Title: Rat liver metabolites two days into involution compared with lactation day 10

Livers were taken from female rats on day 10 of lactation and on day 2 of involution, the period after weaning when the liver, which enlarges during pregnancy and lactation, shrinks back toward its pre-pregnancy size. Frozen, milled tissue was extracted in methanol, acetonitrile and water and analysed by reversed-phase LC-MS in negative ion mode, which covers a small set of polar metabolites such as sugar phosphates and organic acids.

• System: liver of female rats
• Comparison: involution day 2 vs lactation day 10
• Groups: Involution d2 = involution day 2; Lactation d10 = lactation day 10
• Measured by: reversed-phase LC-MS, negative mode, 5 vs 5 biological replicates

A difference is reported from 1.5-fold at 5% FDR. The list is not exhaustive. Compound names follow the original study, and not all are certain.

Of 38 compounds tested, 1 was higher and none lower in “Involution d2” than in “Lactation d10”.

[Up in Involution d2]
Compound,Factor
Phosphoethanolamine,1.5-fold

Phosphoethanolamine, a precursor of the membrane phospholipid phosphatidylethanolamine and a product of its breakdown, is higher two days after weaning than during lactation.